# FAS3 Fasciclin-like protein, Chlamydomonas reinhardtii [A8JDR9]

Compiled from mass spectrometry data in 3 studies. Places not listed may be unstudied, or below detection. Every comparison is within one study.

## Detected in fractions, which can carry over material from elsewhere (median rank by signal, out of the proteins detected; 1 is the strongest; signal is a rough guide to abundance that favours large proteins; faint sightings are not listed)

  cultured cells, extracellular vesicles	rank 160 of 1400 (1 study)
  flagella, membrane and matrix	rank 120 of 560 (1 study)

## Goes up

  cultures of Chlamydomonas reinhardtii low-starch strain CC-4325 sta1-1 grown in TAP medium; 0.2 M NaCl for 18 h vs time-matched control without added NaCl: 1.7× (n=2)
  cultures of Chlamydomonas reinhardtii low-starch strain CC-4325 sta1-1 grown in TAP medium; 0.2 M NaCl for 18 h vs onset of NaCl stress (0 h): 1.4× (n=2)